Title: Danio rerio Kinesin-like protein (kif5bb) [A0A0R4IRM1]

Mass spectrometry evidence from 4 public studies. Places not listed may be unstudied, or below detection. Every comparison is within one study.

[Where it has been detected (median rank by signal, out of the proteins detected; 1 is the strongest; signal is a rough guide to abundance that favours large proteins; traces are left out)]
• ventricle — rank 820 of 5000 (1 study)
• atrium — rank 1000 of 5300 (1 study)
• larva — rank 1300 of 6000 (1 study)
• embryo — rank 1000 of 1500 (1 study)
• PAC2 cells — rank 4300 of 6400 (1 study)